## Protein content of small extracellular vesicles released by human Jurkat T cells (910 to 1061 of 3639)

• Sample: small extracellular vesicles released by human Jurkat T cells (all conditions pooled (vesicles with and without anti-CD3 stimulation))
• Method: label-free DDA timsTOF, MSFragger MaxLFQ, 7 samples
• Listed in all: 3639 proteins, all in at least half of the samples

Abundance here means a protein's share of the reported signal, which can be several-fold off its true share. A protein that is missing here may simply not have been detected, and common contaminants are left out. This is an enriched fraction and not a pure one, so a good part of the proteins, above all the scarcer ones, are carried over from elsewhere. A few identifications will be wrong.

| Rank | Gene | Protein id | Protein | Share (%) | Found in | Known location |
| --- | --- | --- | --- | --- | --- | --- |
| 910 | EIF2B1 | Q14232 | Translation initiation factor eIF2B subunit alpha | 0.016 | 7/7 | cytoplasm and cytosol |
| 911 | PELI2 | Q9HAT8 | E3 ubiquitin-protein ligase pellino homolog 2 | 0.016 | 7/7 |  |
| 912 | CPN1 | P15169 | Carboxypeptidase N catalytic chain | 0.016 | 7/7 | secreted and extracellular space |
| 913 | CHMP5 | Q9NZZ3 | Charged multivesicular body protein 5 | 0.016 | 7/7 | cytoplasm and cytosol |
| 914 | RNF213 | Q63HN8 | E3 ubiquitin-protein ligase RNF213 | 0.016 | 7/7 | cytoplasm and cytosol |
| 915 | FAT1 | Q14517 | Protocadherin Fat 1 | 0.016 | 7/7 | cell membrane and nucleus |
| 916 | CDK2 | P24941 | Cyclin-dependent kinase 2 | 0.016 | 7/7 | cytoplasm and cytoskeleton |
| 917 | CTNNA1 | P35221 | Catenin alpha-1 | 0.016 | 7/7 | cytoplasm and cytoskeleton |
| 918 | VPS28 | Q9UK41 | Vacuolar protein sorting-associated protein 28 homolog | 0.016 | 7/7 | cell membrane and late endosome membrane |
| 919 | ATG4B | Q9Y4P1 | Cysteine protease ATG4B | 0.016 | 7/7 | cytoplasm and cytosol |
| 920 | NLN | Q9BYT8 | Neurolysin, mitochondrial | 0.016 | 7/7 | mitochondrion and cytoplasm |
| 921 | SEH1L | Q96EE3 | Nucleoporin SEH1 | 0.016 | 7/7 | chromosome and centromere |
| 922 | RAB27A | P51159 | Ras-related protein Rab-27A | 0.016 | 7/7 | membrane and melanosome |
| 923 | NUMA1 | Q14980 | Nuclear mitotic apparatus protein 1 | 0.016 | 7/7 | nucleus and nucleoplasm |
| 924 | ROCK1 | Q13464 | Rho-associated protein kinase 1 | 0.016 | 7/7 | cytoplasm and cytoskeleton |
| 925 | AP2B1 | P63010 | AP-2 complex subunit beta | 0.016 | 7/7 | cell membrane and membrane |
| 926 | SEPTIN2 | Q15019 | Septin-2 | 0.016 | 7/7 | cytoplasm and cytoskeleton |
| 927 | ISG15 | P05161 | Ubiquitin-like protein ISG15 | 0.016 | 7/7 | cytoplasm and secreted |
| 928 | GFPT1 | Q06210 | Glutamine--fructose-6-phosphate aminotransferase [isomerizing] 1 | 0.016 | 7/7 |  |
| 929 | SRP68 | Q9UHB9 | Signal recognition particle subunit SRP68 | 0.016 | 7/7 | cytoplasm and nucleus |
| 930 | GRK2 | P25098 | Beta-adrenergic receptor kinase 1 | 0.016 | 7/7 | cytoplasm and cell membrane |
| 931 | SELL | P14151 | L-selectin | 0.016 | 7/7 | cell membrane |
| 932 | SRSF11 | Q05519 | Serine/arginine-rich splicing factor 11 | 0.016 | 7/7 | nucleus |
| 933 | ARPC5 | O15511 | Actin-related protein 2/3 complex subunit 5 | 0.016 | 7/7 | cytoplasm and cytoskeleton |
| 934 | NUP93 | Q8N1F7 | Nuclear pore complex protein Nup93 | 0.016 | 7/7 | nucleus and nuclear pore complex |
| 935 | ITM2A | O43736 | Integral membrane protein 2A | 0.016 | 7/7 | membrane |
| 936 | PPP5C | P53041 | Serine/threonine-protein phosphatase 5 | 0.016 | 7/7 | nucleus and cytoplasm |
| 937 | TPI1 | P60174 | Triosephosphate isomerase | 0.016 | 7/7 | cytoplasm |
| 938 | HMGB1 | P09429 | High mobility group protein B1 | 0.015 | 7/7 | nucleus and chromosome |
| 939 | FUS | P35637 | RNA-binding protein FUS | 0.015 | 7/7 | nucleus |
| 940 | UPF1 | Q92900 | Regulator of nonsense transcripts 1 | 0.015 | 7/7 | cytoplasm and p-body |
| 941 | ETF1 | P62495 | Eukaryotic peptide chain release factor subunit 1 | 0.015 | 7/7 | cytoplasm |
| 942 | GNA14 | O95837 | Guanine nucleotide-binding protein subunit alpha-14 | 0.015 | 7/7 |  |
| 943 | GYS1 | P13807 | Glycogen [starch] synthase, muscle | 0.015 | 7/7 |  |
| 944 | HSPA1A | P0DMV8 | Heat shock 70 kDa protein 1A | 0.015 | 7/7 | cytoplasm and nucleus |
| 945 | RSL1D1 | O76021 | Ribosomal L1 domain-containing protein 1 | 0.015 | 7/7 | nucleus and nucleolus |
| 946 | SLC44A2 | Q8IWA5 | Choline transporter-like protein 2 | 0.015 | 7/7 | cell membrane and mitochondrion |
| 947 | UBTF | P17480 | Nucleolar transcription factor 1 | 0.015 | 4/7 | nucleus and nucleolus |
| 948 | LYPLA1 | O75608 | Acyl-protein thioesterase 1 | 0.015 | 7/7 | cytoplasm and cell membrane |
| 949 | PCYT2 | Q99447 | Ethanolamine-phosphate cytidylyltransferase | 0.015 | 7/7 |  |
| 950 | UBE2D2 | P62837 | Ubiquitin-conjugating enzyme E2 D2 | 0.015 | 7/7 |  |
| 951 | PRDX2 | P32119 | Peroxiredoxin-2 | 0.015 | 7/7 | cytoplasm |
| 952 | HNRNPAB | Q99729 | Heterogeneous nuclear ribonucleoprotein A/B | 0.015 | 7/7 | nucleus and cytoplasm |
| 953 | ABI2 | Q9NYB9 | Abl interactor 2 | 0.015 | 7/7 | cytoplasm and nucleus |
| 954 | TYMS | P04818 | Thymidylate synthase | 0.015 | 7/7 | nucleus and cytoplasm |
| 955 | SMARCA5 | O60264 | SWI/SNF-related matrix-associated actin-dependent regulator of chromatin subfamily A member 5 | 0.015 | 7/7 | nucleus and chromosome |
| 956 | CAPN1 | P07384 | Calpain-1 catalytic subunit | 0.015 | 7/7 | cytoplasm and cell membrane |
| 957 | PYGB | P11216 | Glycogen phosphorylase, brain form | 0.015 | 7/7 |  |
| 958 | IGF2R | P11717 | Cation-independent mannose-6-phosphate receptor | 0.015 | 7/7 | Golgi and endosome membrane |
| 959 | CMTM3 | Q96MX0 | CKLF-like MARVEL transmembrane domain-containing protein 3 | 0.015 | 7/7 | membrane |
| 960 | RFC4 | P35249 | Replication factor C subunit 4 | 0.015 | 7/7 | nucleus |
| 961 | OLA1 | Q9NTK5 | Obg-like ATPase 1 | 0.015 | 7/7 | cytoplasm and nucleus |
| 962 | SEC13 | P55735 | Protein SEC13 homolog | 0.015 | 7/7 | cytoplasmic vesicle and copii-coated vesicle membrane |
| 963 | UBE2V2 | Q15819 | Ubiquitin-conjugating enzyme E2 variant 2 | 0.015 | 7/7 |  |
| 964 | PAPSS1 | O43252 | Bifunctional 3'-phosphoadenosine 5'-phosphosulfate synthase 1 | 0.015 | 7/7 |  |
| 965 | FERMT2 | Q96AC1 | Fermitin family homolog 2 | 0.015 | 7/7 | cytoplasm and cell cortex |
| 966 | PSPC1 | Q8WXF1 | Paraspeckle component 1 | 0.015 | 7/7 | nucleus and nucleolus |
| 967 | IPO5 | O00410 | Importin-5 | 0.015 | 7/7 | cytoplasm and nucleus |
| 968 | GALK1 | P51570 | Galactokinase | 0.015 | 7/7 |  |
| 969 | NAMPT | P43490 | Nicotinamide phosphoribosyltransferase | 0.015 | 7/7 | nucleus and cytoplasm |
| 970 | PPME1 | Q9Y570 | Protein phosphatase methylesterase 1 | 0.015 | 7/7 |  |
| 971 | MINK1 | Q8N4C8 | Misshapen-like kinase 1 | 0.015 | 7/7 | cytoplasm and postsynaptic density |
| 972 | FBL | P22087 | rRNA 2'-O-methyltransferase fibrillarin | 0.015 | 7/7 | nucleus and nucleolus |
| 973 | SYNE1 | Q8NF91 | Nesprin-1 | 0.015 | 7/7 | nucleus and cytoplasm |
| 974 | FEN1 | P39748 | Flap endonuclease 1 | 0.015 | 7/7 | nucleus and nucleolus |
| 975 | PFKL | P17858 | ATP-dependent 6-phosphofructokinase, liver type | 0.015 | 7/7 | cytoplasm |
| 976 | MPST | P25325 | 3-mercaptopyruvate sulfurtransferase | 0.015 | 7/7 | cytoplasm and mitochondrion |
| 977 | DYNC1I2 | Q13409 | Cytoplasmic dynein 1 intermediate chain 2 | 0.015 | 7/7 | cytoplasm and cytoskeleton |
| 978 | ARRDC1 | Q8N5I2 | Arrestin domain-containing protein 1 | 0.014 | 7/7 | cell membrane |
| 979 | ARAP2 | Q8WZ64 | Arf-GAP with Rho-GAP domain, ANK repeat and PH domain-containing protein 2 | 0.014 | 7/7 | cytoplasm |
| 980 | UBE2M | P61081 | NEDD8-conjugating enzyme Ubc12 | 0.014 | 7/7 |  |
| 981 | FN3KRP | Q9HA64 | Ketosamine-3-kinase | 0.014 | 7/7 |  |
| 982 | LSM4 | Q9Y4Z0 | U6 snRNA-associated Sm-like protein LSm4 | 0.014 | 7/7 | nucleus |
| 983 | SORD | Q00796 | Sorbitol dehydrogenase | 0.014 | 7/7 | mitochondrion and cell projection |
| 984 | AEBP1 | Q8IUX7 | Adipocyte enhancer-binding protein 1 | 0.014 | 7/7 | secreted and cytoplasm |
| 985 | CD46 | P15529 | Membrane cofactor protein | 0.014 | 7/7 | cytoplasmic vesicle and secretory vesicle |
| 986 | INTS9 | Q9NV88 | Integrator complex subunit 9 | 0.014 | 7/7 | nucleus and cytoplasm |
| 987 | UMPS | P11172 | Uridine 5'-monophosphate synthase | 0.014 | 7/7 |  |
| 988 | ATP5F1B | P06576 | ATP synthase F(1) complex subunit beta, mitochondrial | 0.014 | 7/7 | mitochondrion |
| 989 | DNAJB1 | P25685 | DnaJ homolog subfamily B member 1 | 0.014 | 7/7 | cytoplasm and nucleus |
| 990 | LCMT1 | Q9UIC8 | Leucine carboxyl methyltransferase 1 | 0.014 | 7/7 |  |
| 991 | SRP14 | P37108 | Signal recognition particle 14 kDa protein | 0.014 | 7/7 | cytoplasm |
| 992 | DNAAF10 | Q96MX6 | Dynein axonemal assembly factor 10 | 0.014 | 7/7 | dynein axonemal particle |
| 993 | PPP1R18 | Q6NYC8 | Phostensin | 0.014 | 7/7 | cytoplasm and cytoskeleton |
| 994 | LGALS9 | O00182 | Galectin-9 | 0.014 | 7/7 | cytoplasm and nucleus |
| 995 | PI4K2A | Q9BTU6 | Phosphatidylinositol 4-kinase type 2-alpha | 0.014 | 7/7 | Golgi and membrane raft |
| 996 | RNPEP | Q9H4A4 | Aminopeptidase B | 0.014 | 7/7 | secreted |
| 997 | EXOC8 | Q8IYI6 | Exocyst complex component 8 | 0.014 | 7/7 | cytoplasm and perinuclear region |
| 998 | TAGLN2 | P37802 | Transgelin-2 | 0.014 | 7/7 |  |
| 999 | POTEI | P0CG38 | POTE ankyrin domain family member I | 0.014 | 7/7 |  |
| 1000 | COPG2 | Q9UBF2 | Coatomer subunit gamma-2 | 0.014 | 7/7 | cytoplasm and cytosol |
| 1001 | GSK3B | P49841 | Glycogen synthase kinase-3 beta | 0.014 | 7/7 | cytoplasm and nucleus |
| 1002 | FLOT2 | Q14254 | Flotillin-2 | 0.014 | 7/7 | cell membrane and membrane |
| 1003 | IST1 | P53990 | IST1 homolog | 0.014 | 7/7 | cytoplasmic vesicle and cytoplasm |
| 1004 | HNRNPDL | O14979 | Heterogeneous nuclear ribonucleoprotein D-like | 0.014 | 7/7 | nucleus and cytoplasm |
| 1005 | DYRK1A | Q13627 | Dual specificity tyrosine-phosphorylation-regulated kinase 1A | 0.014 | 7/7 | nucleus |
| 1006 | TTN | Q8WZ42 | Titin | 0.014 | 7/7 | cytoplasm and nucleus |
| 1007 | BROX | Q5VW32 | BRO1 domain-containing protein BROX | 0.014 | 7/7 | nucleus |
| 1008 | NAPA | P54920 | Alpha-soluble NSF attachment protein | 0.014 | 7/7 | cell membrane |
| 1009 | PURB | Q96QR8 | Transcriptional regulator protein Pur-beta | 0.014 | 7/7 | nucleus |
| 1010 | PXDN | Q92626 | Peroxidasin homolog | 0.014 | 7/7 | secreted and extracellular space |
| 1011 | CDC40 | O60508 | Pre-mRNA-processing factor 17 | 0.014 | 7/7 | nucleus |
| 1012 | SNRPA | P09012 | U1 small nuclear ribonucleoprotein A | 0.014 | 7/7 | nucleus |
| 1013 | PPP1R8 | Q12972 | Nuclear inhibitor of protein phosphatase 1 | 0.014 | 7/7 | nucleus and cytoplasm |
| 1014 | RALGAPB | Q86X10 | Ral GTPase-activating protein subunit beta | 0.014 | 7/7 |  |
| 1015 | BCAT1 | P54687 | Branched-chain-amino-acid aminotransferase, cytosolic | 0.014 | 7/7 | cytoplasm |
| 1016 | DEF6 | Q9H4E7 | Differentially expressed in FDCP 6 homolog | 0.014 | 7/7 | cytoplasm and cell membrane |
| 1017 | ATP6V1B2 | P21281 | V-type proton ATPase subunit B, brain isoform | 0.014 | 7/7 | apical cell membrane and melanosome |
| 1018 | KYAT3 | Q6YP21 | Kynurenine--oxoglutarate transaminase 3 | 0.014 | 7/7 |  |
| 1019 | STX4 | Q12846 | Syntaxin-4 | 0.014 | 7/7 | cell membrane and cell projection |
| 1020 | SSB | P05455 | Lupus La protein | 0.014 | 7/7 | nucleus |
| 1021 | CDK6 | Q00534 | Cyclin-dependent kinase 6 | 0.014 | 7/7 | cytoplasm and nucleus |
| 1022 | PSMG1 | O95456 | Proteasome assembly chaperone 1 | 0.014 | 7/7 | cytoplasm and endoplasmic reticulum |
| 1023 | YKT6 | O15498 | Synaptobrevin homolog YKT6 | 0.014 | 7/7 | cytoplasm and cytosol |
| 1024 | PGM1 | P36871 | Phosphoglucomutase-1 | 0.014 | 7/7 | cytoplasm |
| 1025 | RAP1GDS1 | P52306 | Rap1 GTPase-GDP dissociation stimulator 1 | 0.014 | 7/7 | cytoplasm and cytosol |
| 1026 | DCPS | Q96C86 | m7GpppX diphosphatase | 0.014 | 7/7 | cytoplasm and nucleus |
| 1027 | TBCB | Q99426 | Tubulin-folding cofactor B | 0.014 | 7/7 | cytoplasm and cytoskeleton |
| 1028 | XRN2 | Q9H0D6 | 5'-3' exoribonuclease 2 | 0.014 | 7/7 | nucleus and nucleolus |
| 1029 | NEK9 | Q8TD19 | Serine/threonine-protein kinase Nek9 | 0.014 | 7/7 | cytoplasm and nucleus |
| 1030 | TBC1D10A | Q9BXI6 | TBC1 domain family member 10A | 0.014 | 7/7 | cell projection and microvillus |
| 1031 | PRKACA | P17612 | cAMP-dependent protein kinase catalytic subunit alpha | 0.014 | 7/7 | cytoplasm and cell membrane |
| 1032 | ST13 | P50502 | Hsc70-interacting protein | 0.014 | 7/7 | cytoplasm |
| 1033 | IDH2 | P48735 | Isocitrate dehydrogenase [NADP], mitochondrial | 0.014 | 7/7 | mitochondrion |
| 1034 | AHSA1 | O95433 | Activator of 90 kDa heat shock protein ATPase homolog 1 | 0.014 | 7/7 | cytoplasm and cytosol |
| 1035 | POLR1A | O95602 | DNA-directed RNA polymerase I subunit RPA1 | 0.014 | 7/7 | nucleus and nucleolus |
| 1036 | LUM | P51884 | Lumican | 0.014 | 7/7 | secreted and extracellular space |
| 1037 | NLE1 | Q9NVX2 | Notchless protein homolog 1 | 0.013 | 7/7 | nucleus and nucleolus |
| 1038 | UBE2O | Q9C0C9 | (E3-independent) E2 ubiquitin-conjugating enzyme | 0.013 | 7/7 | cytoplasm and nucleus |
| 1039 | DCTN5 | Q9BTE1 | Dynactin subunit 5 | 0.013 | 7/7 | cytoplasm and cytoskeleton |
| 1040 | CDC5L | Q99459 | Cell division cycle 5-like protein | 0.013 | 7/7 | nucleus and cytoplasm |
| 1041 | ANXA7 | P20073 | Annexin A7 | 0.013 | 7/7 |  |
| 1042 | SRPK2 | P78362 | SRSF protein kinase 2 | 0.013 | 7/7 | cytoplasm and nucleus |
| 1043 | HINT1 | P49773 | Adenosine 5'-monophosphoramidase HINT1 | 0.013 | 7/7 | cytoplasm and nucleus |
| 1044 | SRP72 | O76094 | Signal recognition particle subunit SRP72 | 0.013 | 7/7 | cytoplasm and endoplasmic reticulum |
| 1045 | SMC1A | Q14683 | Structural maintenance of chromosomes protein 1A | 0.013 | 7/7 | nucleus and chromosome |
| 1046 | CPNE3 | O75131 | Copine-3 | 0.013 | 7/7 | nucleus and cytoplasm |
| 1047 | RHOC | P08134 | Rho-related GTP-binding protein RhoC | 0.013 | 7/7 | cell membrane and cleavage furrow |
| 1048 | TTYH2 | Q9BSA4 | Protein tweety homolog 2 | 0.013 | 7/7 | cell membrane |
| 1049 | RPS27L | Q71UM5 | Ribosomal protein eS27-like | 0.013 | 7/7 |  |
| 1050 | RAB5A | P20339 | Ras-related protein Rab-5A | 0.013 | 7/7 | cell membrane and early endosome membrane |
| 1051 | AMPD2 | Q01433 | AMP deaminase 2 | 0.013 | 7/7 |  |
| 1052 | CUL4B | Q13620 | Cullin-4B | 0.013 | 7/7 | cytoplasm and nucleus |
| 1053 | CAPZA2 | P47755 | F-actin-capping protein subunit alpha-2 | 0.013 | 7/7 |  |
| 1054 | RAB1A | P62820 | Ras-related protein Rab-1A | 0.013 | 7/7 | Golgi and endoplasmic reticulum |
| 1055 | SCAMP1 | O15126 | Secretory carrier-associated membrane protein 1 | 0.013 | 7/7 | Golgi and recycling endosome membrane |
| 1056 | BYSL | Q13895 | Bystin | 0.013 | 7/7 | cytoplasm and nucleus |
| 1057 | STRN | O43815 | Striatin | 0.013 | 7/7 | cytoplasm and membrane |
| 1058 | CSK | P41240 | Tyrosine-protein kinase CSK | 0.013 | 7/7 | cytoplasm and cell membrane |
| 1059 | GEMIN5 | Q8TEQ6 | Gem-associated protein 5 | 0.013 | 7/7 | nucleus and nucleoplasm |
| 1060 | EIPR1 | Q53HC9 | EARP and GARP complex-interacting protein 1 | 0.013 | 7/7 | Golgi |
| 1061 | CSNK2B | P67870 | Casein kinase II subunit beta | 0.013 | 7/7 | nucleus |